## Zymomonas mobilis ZMO0651 (Flagellar hook-associated protein 2)

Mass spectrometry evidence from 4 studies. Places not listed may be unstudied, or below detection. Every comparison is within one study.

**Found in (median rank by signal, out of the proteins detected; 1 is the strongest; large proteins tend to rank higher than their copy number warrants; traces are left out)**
- cultured cells; no. 860 of 1500 (4 studies, 800 to 1000)

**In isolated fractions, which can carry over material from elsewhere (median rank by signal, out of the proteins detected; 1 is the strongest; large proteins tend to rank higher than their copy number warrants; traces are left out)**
- cultured cells, culture medium; no. 350 of 1200 (1 study)

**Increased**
- minimal vs rich medium, anaerobic, growth phase, in Zymomonas mobilis ZM4 cells grown in minimal medium with glucose vs Zymomonas mobilis ZM4 cells grown in rich medium with glucose: 1.7× (n=3)
- minimal vs rich medium, anaerobic, stationary phase, in Zymomonas mobilis ZM4 cells grown in minimal medium with glucose vs Zymomonas mobilis ZM4 cells grown in rich medium with glucose: 1.8× (n=3)

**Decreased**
- 50% hydrolysate vs minimal medium, in Zymomonas mobilis ZM4 cultures grown anaerobically: 1.7× (n=3)
- 100% hydrolysate vs minimal medium, in Zymomonas mobilis ZM4 cultures grown anaerobically: 2.6× (n=3)